# Large ribosomal subunit protein P3y (RPP3B), Arabidopsis thaliana

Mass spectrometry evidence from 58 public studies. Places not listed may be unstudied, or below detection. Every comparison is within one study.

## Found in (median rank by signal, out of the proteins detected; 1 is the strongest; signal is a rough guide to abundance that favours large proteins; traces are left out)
- mature pollen — rank 100 of 3700 (1 study)
- dry seed — rank 280 of 2800 (1 study)
- embryo — rank 310 of 1900 (1 study)
- seed — rank 720 of 7800 (1 study)
- rosette — rank 580 of 2500 (5 studies, 180 to 980)
- cultured cells — rank 750 of 3500 (3 studies, 200 to 1600)
- seedling — rank 840 of 3900 (20 studies, middle half 300 to 1400)
- whole plant — rank 1000 of 4600 (3 studies, 660 to 1700)
- cell suspension culture — rank 1100 of 4800 (1 study)
- shoot — rank 1300 of 4800 (4 studies, 400 to 3400)
- leaf — rank 1000 of 2900 (8 studies, middle half 440 to 1400)
- root — rank 1600 of 6600 (5 studies, 520 to 3600)
- seedling (Arabidopsis thaliana with Actinacidiphila cocklensis) — rank 1300 of 2400 (1 study)
- seedling (Arabidopsis thaliana with Actinacidiphila bryophytorum) — rank 1300 of 2400 (1 study)

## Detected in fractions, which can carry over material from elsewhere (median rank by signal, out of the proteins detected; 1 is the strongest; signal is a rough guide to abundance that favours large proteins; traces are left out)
- seed, monosomes — rank 81 of 6300 (1 study)
- hypocotyl, membranes — rank 87 of 910 (1 study)
- seed, polysomes — rank 300 of 5300 (1 study)
- cell suspension culture, soluble fraction — rank 460 of 6000 (1 study)
- leaf, membranes — rank 280 of 2000 (2 studies, 210 to 360)
- hypocotyl, cytosol — rank 500 of 1700 (1 study)
- cultured cells, clathrin-coated vesicles — rank 800 of 3400 (1 study)
- root, plasma membrane — rank 1400 of 4800 (1 study)

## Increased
- phosphite vs phosphate-starved — Arabidopsis thaliana suspension cell cultures — 1.6× (n=4)

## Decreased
- 90 min twilight vs 0 min twilight in wild type — rosettes of Arabidopsis thaliana Col-0 plants grown in 12 h light/12 h dark — 1.7× (n=4)
- 96 h white light vs 0 h (etiolated) — whole seedlings of Arabidopsis thaliana Col-0 grown 3 days in the dark — 1.6× (n=3)
- nitrogen starvation vs control with nitrogen — Arabidopsis thaliana Col-0 plants — 1.5× (n=4)
- nitrogen starvation vs control with nitrogen, in atg5 knockout — Arabidopsis thaliana plants — 1.8× (n=4)
- nitrogen starvation vs control with nitrogen, in atg8 nine-gene mutant — Arabidopsis thaliana plants — 1.6× (n=4)

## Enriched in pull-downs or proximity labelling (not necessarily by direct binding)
- SPL-GFP anti-GFP pull-down vs input — anti-GFP pull-downs from nuclear extracts of induced inflorescences of Arabidopsis thaliana pSPL:SPL-GFP pAP1:AP1-GR ap1 cal plants at 9 days after induction vs nuclear extracts of induced inflorescences of Arabidopsis thaliana pSPL:SPL-GFP pAP1:AP1-GR ap1 cal plants at 9 days after induction — 8× (n=4)
- RPL18 pull-down vs Col-0 control — immunoprecipitates from mitochondria-enriched fractions of Arabidopsis thaliana seedlings — quantified only in RPL18 IP (n=2)
- VRN1-FLAG line #37 IP vs IP in wild type without the transgene — anti-FLAG immunoprecipitates from crosslinked nuclei of Arabidopsis thaliana seedlings — 2.4× (n=2)